## DNAJC2 DnaJ homolog subfamily C member 2, Sus scrofa

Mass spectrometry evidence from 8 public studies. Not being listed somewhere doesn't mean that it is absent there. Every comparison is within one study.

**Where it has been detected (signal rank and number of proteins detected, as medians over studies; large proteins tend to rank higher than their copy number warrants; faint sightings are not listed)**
  peripheral blood mononuclear cells  rank 1100 of 2800 (1 study)
  granulosa cells  rank 1500 of 4300 (1 study)
  pancreas  rank 2000 of 6500 (2 studies, 850 to 3200)
  pancreatic ductal organoids  rank 3200 of 8300 (1 study)
  pituitary gland  rank 3000 of 6400 (1 study)
  liver  rank 2900 of 5600 (1 study)
  left ventricle  rank 3400 of 5000 (1 study)